## AZGP1, Zinc-alpha-2-glycoprotein, Bos taurus

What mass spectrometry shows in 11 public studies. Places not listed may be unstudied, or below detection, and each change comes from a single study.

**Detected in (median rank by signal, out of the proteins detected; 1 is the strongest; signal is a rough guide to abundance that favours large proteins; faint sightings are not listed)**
  yogurt (microbial community with Bos taurus) | rank 30 of 580 (1 study)
  sour cream (microbial community with Bos taurus) | rank 26 of 400 (1 study)
  kefir (microbial community with Bos taurus) | rank 28 of 390 (1 study)
  cottage cheese (microbial community with Bos taurus) | rank 39 of 700 (1 study)
  milk (Bos mutus with Bos taurus) | rank 43 of 410 (1 study)
  milk | rank 60 of 400 (3 studies, 22 to 60)
  Brie cheese (microbial community with Bos taurus) | rank 120 of 1400 (1 study)
  vitreous humor | rank 240 of 1200 (1 study)
  submandibular gland | rank 400 of 3100 (1 study)
  blood plasma | rank 110 of 220 (2 studies, 86 to 130)
  sperm | rank 1200 of 1700 (1 study)
  testis | rank 2000 of 4400 (1 study)

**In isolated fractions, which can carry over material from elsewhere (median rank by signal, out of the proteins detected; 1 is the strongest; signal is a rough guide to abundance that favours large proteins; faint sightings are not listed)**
  milk, extracellular vesicles | rank 14 of 490 (1 study)
  infant formula, extracellular vesicles | rank 41 of 480 (1 study)
  seminal plasma, extracellular vesicles | rank 280 of 1800 (1 study)